## Arginine--tRNA ligase, cytoplasmic (A0A480TM87) in Sus scrofa

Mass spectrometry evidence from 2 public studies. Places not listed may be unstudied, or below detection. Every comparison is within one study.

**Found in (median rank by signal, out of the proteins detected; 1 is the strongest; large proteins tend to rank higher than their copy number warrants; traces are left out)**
- pituitary gland  #320 of 6400 (1 study)
- small intestine submucosa  #430 of 1300 (1 study)
- vocal fold  #620 of 1600 (1 study)